## CCL1 – Cyclin CCL1, Saccharomyces cerevisiae

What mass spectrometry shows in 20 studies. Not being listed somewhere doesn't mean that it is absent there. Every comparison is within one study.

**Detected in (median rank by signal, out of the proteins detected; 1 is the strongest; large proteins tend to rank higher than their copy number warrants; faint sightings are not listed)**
  cultured cells; rank 2400 of 3900 (13 studies, middle half 2200 to 2600)

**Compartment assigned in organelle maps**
  nucleus; yeast cells

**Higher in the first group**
  nitrogen limitation (C/N 30) vs carbon limitation [Saccharomyces cerevisiae chemostat cultures at dilution rate 0.2 per hour]: 2x (n=2)
  nitrogen limitation (C/N 50) vs carbon limitation [Saccharomyces cerevisiae chemostat cultures at dilution rate 0.2 per hour]: 2.8x (n=2)

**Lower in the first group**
  Zeocin vs untreated, in wild-type cells [chromatin fraction of alpha-factor G1-arrested Saccharomyces cerevisiae cells]: 1.9x (n=3)
  glycerol-evolved clones vs parental strain, grown in the glycerol evolution medium [diploid wine yeast Saccharomyces cerevisiae cultures grown in the glycerol evolution medium (glycerol, phenylalanine, threonine)]: 2.4x (n=3)
  nocodazole mitotic arrest (90 min) vs early S-phase (30 min) after release from G1 [W303 Saccharomyces cerevisiae cells synchronized in G1 with alpha factor and released]: 1.6x (n=3)
  oleate vs glucose as carbon source [whole cells of Saccharomyces cerevisiae strain BY4741]: 1.9x (n=4)

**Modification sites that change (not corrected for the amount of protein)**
  S293 phosphorylation (P37366): 8 days of starvation vs exponential growth, both untreated [Saccharomyces cerevisiae cells grown in SD medium]: quantified only in day 8 untreated (n=3)
  S293 phosphorylation (P37366): nitrogen starvation vs exponential growth, wild type [Saccharomyces cerevisiae wild-type cells grown in synthetic dextrose complete medium]: 2.2x higher (n=6)
  S296 phosphorylation (P37366): 8 days of starvation vs exponential growth, both untreated [Saccharomyces cerevisiae cells grown in SD medium]: quantified only in day 8 untreated (n=3)
  S319 phosphorylation (P37366): 8 days of starvation vs exponential growth, both untreated [Saccharomyces cerevisiae cells grown in SD medium]: quantified only in day 8 untreated (n=3)